Bacteroides thetaiotaomicron BT_1688 – Biotin carboxyl carrier protein (BCCP)

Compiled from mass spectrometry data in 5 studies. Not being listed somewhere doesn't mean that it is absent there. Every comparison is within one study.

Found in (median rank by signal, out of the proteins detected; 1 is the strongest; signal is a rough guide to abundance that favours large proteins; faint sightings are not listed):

  cultured cells — #320 of 1900 (4 studies, 58 to 650)
  cultured cells (Bacteroides thetaiotaomicron with Agathobacter rectalis) — #390 of 2000 (1 study)

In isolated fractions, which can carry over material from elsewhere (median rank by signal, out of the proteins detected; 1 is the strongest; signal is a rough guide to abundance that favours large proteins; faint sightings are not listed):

  cultured cells, membranes — #210 of 3200 (1 study)

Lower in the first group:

  egg-white protein vs glucose as sole carbon source, in Bacteroides thetaiotaomicron VPI-5482 cultures in minimal medium: 2.5x (n=3)
  mucin vs glucose as sole carbon source, in Bacteroides thetaiotaomicron VPI-5482 cultures in minimal medium: 1.8x (n=3)
  soy protein vs glucose as sole carbon source, in Bacteroides thetaiotaomicron VPI-5482 cultures in minimal medium: 2.1x (n=3)
  BT1221 (G6PDH) deletion vs wild type, in whole cells of Bacteroides thetaiotaomicron VPI-5482: 1.5x (n=6)